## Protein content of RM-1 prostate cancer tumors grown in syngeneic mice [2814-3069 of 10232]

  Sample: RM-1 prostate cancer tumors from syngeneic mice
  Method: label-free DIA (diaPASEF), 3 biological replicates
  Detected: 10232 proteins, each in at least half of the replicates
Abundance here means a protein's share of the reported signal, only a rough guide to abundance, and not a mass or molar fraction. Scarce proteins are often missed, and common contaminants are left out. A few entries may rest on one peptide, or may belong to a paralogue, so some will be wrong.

Spta1 (Spectrin alpha chain, erythrocytic 1): 46 ppm; Isg20 (Interferon-stimulated gene 20 kDa protein): 46 ppm; Kif11 (Kinesin-like protein KIF11): 46 ppm; Bcl7c (B-cell CLL/lymphoma 7 protein family member C): 46 ppm; Hagh (Hydroxyacylglutathione hydrolase, mitochondrial): 46 ppm; Cdc42bpg (Serine/threonine-protein kinase MRCK gamma): 46 ppm; Cr1l (Complement component receptor 1-like protein): 46 ppm; Dok1 (Docking protein 1): 46 ppm; Rps6kb2 (Ribosomal protein S6 kinase beta-2): 46 ppm; Tmem63b (Mechanosensitive cation channel TMEM63B): 45 ppm; Osbp (Oxysterol-binding protein 1): 45 ppm; Pcbp3 (Poly(rC)-binding protein 3): 45 ppm; Eif2b1 (Translation initiation factor eIF2B subunit alpha): 45 ppm; Ptpn12 (Tyrosine-protein phosphatase non-receptor type 12): 45 ppm; Dnajb6 (DnaJ homolog subfamily B member 6): 45 ppm; Mmtag2 (Multiple myeloma tumor-associated protein 2 homolog): 45 ppm; Aatf (Protein AATF): 45 ppm; Hspb3 (Heat shock protein beta-3): 45 ppm; Ifitm3 (Interferon-induced transmembrane protein 3): 45 ppm; Fto (Alpha-ketoglutarate-dependent dioxygenase FTO): 45 ppm; Cadm1 (Cell adhesion molecule 1): 45 ppm; Kif1c (Kinesin-like protein KIF1C): 45 ppm; Chil3 (Chitinase-like protein 3): 45 ppm; Rragb (Ras-related GTP-binding protein B): 45 ppm.
Tbc1d17 (TBC1 domain family member 17): 45 ppm; Txlna (Alpha-taxilin): 45 ppm; Ddrgk1 (DDRGK domain-containing protein 1): 45 ppm; Cers6 (Ceramide synthase 6): 45 ppm; Exosc7 (Exosome complex exonuclease RRP42): 45 ppm; Tmem65 (Transmembrane protein 65): 45 ppm; Serpinf1 (Pigment epithelium-derived factor): 45 ppm; Abitram (Protein Abitram): 45 ppm; Mapk14 (Mitogen-activated protein kinase 14): 45 ppm; Nid2 (Nidogen-2): 45 ppm; Rab12 (Ras-related protein Rab-12): 45 ppm; Htatsf1 (17S U2 SnRNP complex component HTATSF1): 45 ppm; Mrpl49 (Large ribosomal subunit protein mL49): 45 ppm; Gaa (Lysosomal alpha-glucosidase): 45 ppm; Alad (Delta-aminolevulinic acid dehydratase): 45 ppm; Polr2j (DNA-directed RNA polymerase II subunit RPB11): 45 ppm; Itm2b (Integral membrane protein 2B): 45 ppm; Mrpl17 (Large ribosomal subunit protein bL17m): 45 ppm; Pyhin1 (Pyrin and HIN domain-containing protein 1): 45 ppm; Dync1li2 (Cytoplasmic dynein 1 light intermediate chain 2): 45 ppm; Rcor1 (REST corepressor 1): 45 ppm; Chmp1b2 (Charged multivesicular body protein 1B2): 44 ppm; Crlf3 (Cytokine receptor-like factor 3): 44 ppm; Vkorc1l1 (Vitamin K epoxide reductase complex subunit 1-like protein 1): 44 ppm.
Nudt16l1 (Tudor-interacting repair regulator protein): 44 ppm; Stx4 (Syntaxin-4): 44 ppm; Tubb4a (Tubulin beta-4A chain): 44 ppm; Ranbp9 (Ran-binding protein 9): 44 ppm; Ctdp1 (RNA polymerase II subunit A C-terminal domain phosphatase): 44 ppm; Ube2q1 (Ubiquitin-conjugating enzyme E2 Q1): 44 ppm; Pi4k2a (Phosphatidylinositol 4-kinase type 2-alpha): 44 ppm; Anapc4 (Anaphase-promoting complex subunit 4): 44 ppm; Eed (Polycomb protein EED): 44 ppm; Vma22 (Vacuolar ATPase assembly protein VMA22): 44 ppm; Orm2 (Alpha-1-acid glycoprotein 2): 44 ppm; Galk2 (N-acetylgalactosamine kinase): 44 ppm; Rtf1 (RNA polymerase-associated protein RTF1 homolog): 44 ppm; Emilin1 (EMILIN-1): 44 ppm; Mrps31 (Small ribosomal subunit protein mS31): 44 ppm; Lama4 (Laminin subunit alpha-4): 44 ppm; Osgep (tRNA N6-adenosine threonylcarbamoyltransferase): 44 ppm; Dcaf13 (DDB1- and CUL4-associated factor 13): 44 ppm; Ado (2-aminoethanethiol dioxygenase): 44 ppm; Abcb7 (Iron-sulfur clusters transporter ABCB7, mitochondrial): 44 ppm; Mcmbp (Mini-chromosome maintenance complex-binding protein): 44 ppm; Cemip2 (Cell surface hyaluronidase): 44 ppm; Cks1b (Cyclin-dependent kinases regulatory subunit 1): 44 ppm; Nek9 (Serine/threonine-protein kinase Nek9): 44 ppm.
Mtfr1l (Mitochondrial fission regulator 1-like): 44 ppm; Dus3l (tRNA-dihydrouridine(47) synthase [NAD(P)(+)]-like): 44 ppm; Rab3gap1 (Rab3 GTPase-activating protein catalytic subunit): 44 ppm; Ubxn4 (UBX domain-containing protein 4): 44 ppm; Coa7 (Cytochrome c oxidase assembly factor 7): 44 ppm; Ptpn9 (Tyrosine-protein phosphatase non-receptor type 9): 44 ppm; Erbin (Erbin): 44 ppm; Ppp1r8 (Nuclear inhibitor of protein phosphatase 1): 43 ppm; Gfer (FAD-linked sulfhydryl oxidase ALR): 43 ppm; Epn2 (Epsin-2): 43 ppm; Pla2g4a (Cytosolic phospholipase A2): 43 ppm; Spint2 (Kunitz-type protease inhibitor 2): 43 ppm; Mia2 (Melanoma inhibitory activity protein 2): 43 ppm; Ccdc124 (Coiled-coil domain-containing protein 124): 43 ppm; Parn (Poly(A)-specific ribonuclease PARN): 43 ppm; Pkn2 (Serine/threonine-protein kinase N2): 43 ppm; Eps15 (Epidermal growth factor receptor substrate 15): 43 ppm; Ncaph (Condensin complex subunit 2): 43 ppm; Stam2 (Signal transducing adapter molecule 2): 43 ppm; Alg10b (Dol-P-Glc:Glc(2)Man(9)GlcNAc(2)-PP-Dol alpha-1,2-glucosyltransferase): 43 ppm; Brk1 (Protein BRICK1): 43 ppm; Taf9 (Transcription initiation factor TFIID subunit 9): 43 ppm; Acsl1 (Long-chain-fatty-acid--CoA ligase 1): 43 ppm; Eif4g3 (Eukaryotic translation initiation factor 4 gamma 3): 43 ppm.
Stx18 (Syntaxin-18): 43 ppm; Dr1 (Protein Dr1): 43 ppm; Kdelr2 (ER lumen protein-retaining receptor 2): 43 ppm; Acap2 (Arf-GAP with coiled-coil, ANK repeat and PH domain-containing protein 2): 43 ppm; Polr2g (DNA-directed RNA polymerase II subunit RPB7): 43 ppm; Vps26b (Vacuolar protein sorting-associated protein 26B): 43 ppm; Yipf4 (Protein YIPF4): 43 ppm; Dhodh (Dihydroorotate dehydrogenase (quinone), mitochondrial): 43 ppm; Eps8l1 (Epidermal growth factor receptor kinase substrate 8-like protein 1): 43 ppm; Mxra7 (Matrix-remodeling-associated protein 7): 43 ppm; Golga7 (Golgin subfamily A member 7): 43 ppm; Os9 (Protein OS-9): 43 ppm; Adissp (Adipose-secreted signaling protein): 43 ppm; Fech (Ferrochelatase, mitochondrial): 43 ppm; Htatip2 (Protein HTATIP2): 43 ppm; Pgm3 (Phosphoacetylglucosamine mutase): 43 ppm; Akt2 (RAC-beta serine/threonine-protein kinase): 43 ppm; Tut1 (Speckle targeted PIP5K1A-regulated poly(A) polymerase): 43 ppm; Trim33 (E3 ubiquitin-protein ligase TRIM33): 43 ppm; Retreg3 (Reticulophagy regulator 3): 43 ppm; Nhej1 (Non-homologous end-joining factor 1): 43 ppm; Exosc8 (Exosome complex component RRP43): 43 ppm; Ogfr (Opioid growth factor receptor): 43 ppm; Amfr (E3 ubiquitin-protein ligase AMFR): 42 ppm.
Ints6 (Integrator complex subunit 6): 42 ppm; Yy1 (Transcriptional repressor protein YY1): 42 ppm; Wbp2 (WW domain-binding protein 2): 42 ppm; Glul (Glutamine synthetase): 42 ppm; Fnbp1l (Formin-binding protein 1-like): 42 ppm; Alox5ap (Arachidonate 5-lipoxygenase-activating protein): 42 ppm; Lig1 (DNA ligase 1): 42 ppm; Myo1b (Unconventional myosin-Ib): 42 ppm; Rbpms2 (RNA-binding protein with multiple splicing 2): 42 ppm; Tsfm (Elongation factor Ts, mitochondrial): 42 ppm; Ppp6c (Serine/threonine-protein phosphatase 6 catalytic subunit): 42 ppm; Stk4 (Serine/threonine-protein kinase 4): 42 ppm; Mrps16 (Small ribosomal subunit protein bS16m): 42 ppm; Wdr33 (pre-mRNA 3' end processing protein WDR33): 42 ppm; Rpl32-ps (Putative large ribosomal subunit protein eL32'): 42 ppm; Plat (Tissue-type plasminogen activator): 42 ppm; Znfx1 (NFX1-type zinc finger-containing protein 1): 42 ppm; Mrps28 (Small ribosomal subunit protein bS1m): 42 ppm; Poglut3 (Protein O-glucosyltransferase 3): 42 ppm; Ptgr2 (Prostaglandin reductase 2): 42 ppm; Mrpl16 (Large ribosomal subunit protein uL16m): 42 ppm; Gzme (Granzyme E): 42 ppm; Cd151 (CD151 antigen): 42 ppm; Cyp4f14 (Leukotriene-B4 omega-hydroxylase 3): 42 ppm.
Tmem97 (Sigma intracellular receptor 2): 42 ppm; Chmp1a (Charged multivesicular body protein 1a): 42 ppm; Sfr1 (Swi5-dependent recombination DNA repair protein 1 homolog): 42 ppm; Map1lc3b (Microtubule-associated protein 1 light chain 3 beta): 42 ppm; Timm22 (Mitochondrial import inner membrane translocase subunit Tim22): 42 ppm; Trps1 (Zinc finger transcription factor Trps1): 42 ppm; Rhox5 (Homeobox protein Rhox5): 42 ppm; Git1 (ARF GTPase-activating protein GIT1): 42 ppm; Tmbim6 (Bax inhibitor 1): 42 ppm; Abcc1 (Multidrug resistance-associated protein 1): 42 ppm; Rrp15 (RRP15-like protein): 42 ppm; Cttnbp2nl (CTTNBP2 N-terminal-like protein): 42 ppm; Itpr1 (Inositol 1,4,5-trisphosphate-gated calcium channel ITPR1): 42 ppm; P01631 (Ig kappa chain V-II region 26-10): 42 ppm; Tmem106b (Transmembrane protein 106B): 42 ppm; Sorbs1 (Sorbin and SH3 domain-containing protein 1): 42 ppm; Hexa (Beta-hexosaminidase subunit alpha): 42 ppm; Ddx20 (Probable ATP-dependent RNA helicase DDX20): 42 ppm; Arhgef25 (Rho guanine nucleotide exchange factor 25): 42 ppm; Champ1 (Chromosome alignment-maintaining phosphoprotein 1): 42 ppm; Iah1 (Isoamyl acetate-hydrolyzing esterase 1 homolog): 42 ppm; Trex1 (Three-prime repair exonuclease 1): 42 ppm; Coa3 (Cytochrome c oxidase assembly factor 3 homolog, mitochondrial): 42 ppm; Cmc1 (COX assembly mitochondrial protein homolog): 42 ppm.
Ciao1 (Probable cytosolic iron-sulfur protein assembly protein CIAO1): 41 ppm; Igbp1 (Immunoglobulin-binding protein 1): 41 ppm; Flad1 (FAD synthase): 41 ppm; Rasa3 (Ras GTPase-activating protein 3): 41 ppm; Ublcp1 (Ubiquitin-like domain-containing CTD phosphatase 1): 41 ppm; Pofut2 (GDP-fucose protein O-fucosyltransferase 2): 41 ppm; Aldh16a1 (Aldehyde dehydrogenase family 16 member A1): 41 ppm; Ccdc127 (Coiled-coil domain-containing protein 127): 41 ppm; Palld (Palladin): 41 ppm; Scamp2 (Secretory carrier-associated membrane protein 2): 41 ppm; Cd276 (CD276 antigen): 41 ppm; Mboat7 (Membrane-bound acylglycerophosphatidylinositol O-acyltransferase MBOAT7): 41 ppm; Fcf1 (rRNA-processing protein FCF1 homolog): 41 ppm; Timm9 (Mitochondrial import inner membrane translocase subunit Tim9): 41 ppm; RtcA (RNA 3'-terminal phosphate cyclase): 41 ppm; Pdlim2 (PDZ and LIM domain protein 2): 41 ppm; Rprd2 (Regulation of nuclear pre-mRNA domain-containing protein 2): 41 ppm; Rps19bp1 (Active regulator of SIRT1): 41 ppm; Wdr82 (WD repeat-containing protein 82): 41 ppm; Mrpl1 (Large ribosomal subunit protein uL1m): 41 ppm; Asl (Argininosuccinate lyase): 41 ppm; Reep4 (Receptor expression-enhancing protein 4): 41 ppm; Ppp1r21 (Protein phosphatase 1 regulatory subunit 21): 41 ppm; Cab39 (Calcium-binding protein 39): 41 ppm.
Galnt3 (Polypeptide N-acetylgalactosaminyltransferase 3): 41 ppm; Tomm6 (Mitochondrial import receptor subunit TOM6 homolog): 41 ppm; Fndc3b (Fibronectin type III domain-containing protein 3B): 41 ppm; Chchd6 (MICOS complex subunit Mic25): 41 ppm; Zcchc8 (Zinc finger CCHC domain-containing protein 8): 41 ppm; Dis3l2 (DIS3-like exonuclease 2): 41 ppm; Hbb-b2 (Hemoglobin subunit beta-2): 41 ppm; Decr2 (Peroxisomal 2,4-dienoyl-CoA reductase [(3E)-enoyl-CoA-producing]): 41 ppm; Itprid2 (Protein ITPRID2): 41 ppm; Chchd2 (Coiled-coil-helix-coiled-coil-helix domain-containing protein 2): 41 ppm; Clptm1l (Lipid scramblase CLPTM1L): 41 ppm; Prpsap1 (Phosphoribosyl pyrophosphate synthase-associated protein 1): 41 ppm; Dmap1 (DNA methyltransferase 1-associated protein 1): 41 ppm; Commd3 (COMM domain-containing protein 3): 41 ppm; Riox2 (Ribosomal oxygenase 2): 41 ppm; Wdr6 (tRNA (34-2'-O)-methyltransferase regulator WDR6): 41 ppm; Nufip2 (FMR1-interacting protein NUFIP2): 41 ppm; Strn4 (Striatin-4): 41 ppm; Scarb1 (Scavenger receptor class B member 1): 41 ppm; Virma (Protein virilizer homolog): 41 ppm; Nob1 (RNA-binding protein NOB1): 41 ppm; Dnaaf10 (Dynein axonemal assembly factor 10): 41 ppm; Dctn1 (Dynactin subunit 1): 41 ppm; Eml4 (Echinoderm microtubule-associated protein-like 4): 41 ppm.
Col3a1 (Collagen alpha-1(III) chain): 41 ppm; Rai14 (Ankycorbin): 40 ppm; Xxylt1 (Xyloside xylosyltransferase 1): 40 ppm; Znf638 (Zinc finger protein 638): 40 ppm; Agpat2 (1-acyl-sn-glycerol-3-phosphate acyltransferase beta): 40 ppm; Ring1 (E3 ubiquitin-protein ligase RING1): 40 ppm; Tmem161b (Transmembrane protein 161B): 40 ppm; Tars3 (Threonine--tRNA ligase 2, cytoplasmic): 40 ppm; Ddx50 (ATP-dependent RNA helicase DDX50): 40 ppm; Mcfd2 (Multiple coagulation factor deficiency protein 2 homolog): 40 ppm; Xrcc1 (DNA repair protein XRCC1): 40 ppm; Cdkn2aip (CDKN2A-interacting protein): 40 ppm; Cherp (Calcium homeostasis endoplasmic reticulum protein): 40 ppm; Trappc3 (Trafficking protein particle complex subunit 3): 40 ppm; Insr (Insulin receptor): 40 ppm; Mrps2 (Small ribosomal subunit protein uS2m): 40 ppm; Plscr3 (Phospholipid scramblase 3): 40 ppm; Bpnt1 (3'(2'),5'-bisphosphate nucleotidase 1): 40 ppm; H2-DMb1 (Class II histocompatibility antigen, M beta 1 chain): 40 ppm; Ap3s1 (AP-3 complex subunit sigma-1): 40 ppm; Plac8 (Placenta-specific gene 8 protein): 40 ppm; Timm29 (Mitochondrial import inner membrane translocase subunit Tim29): 40 ppm; Acot2 (Acyl-coenzyme A thioesterase 2, mitochondrial): 40 ppm; Cul4a (Cullin-4A): 40 ppm.
Cirbp (Cold-inducible RNA-binding protein): 40 ppm; Sumo1 (Small ubiquitin-related modifier 1): 40 ppm; Map4k5 (Mitogen-activated protein kinase kinase kinase kinase 5): 40 ppm; Rexo2 (Oligoribonuclease, mitochondrial): 40 ppm; Gpkow (G-patch domain and KOW motifs-containing protein): 40 ppm; Poglut1 (Protein O-glucosyltransferase 1): 40 ppm; Ank3 (Ankyrin-3): 40 ppm; Eny2 (Transcription and mRNA export factor ENY2): 40 ppm; Nf1 (Neurofibromin): 40 ppm; Rpa2 (Replication protein A 32 kDa subunit): 40 ppm; Vps11 (Vacuolar protein sorting-associated protein 11 homolog): 40 ppm; Rsl24d1 (Probable ribosome biogenesis protein RLP24): 40 ppm; Ddx41 (Probable ATP-dependent RNA helicase DDX41): 40 ppm; Eogt (EGF domain-specific O-linked N-acetylglucosamine transferase): 40 ppm; Noc4l (Nucleolar complex protein 4 homolog): 40 ppm; Hdac2 (Histone deacetylase 2): 40 ppm.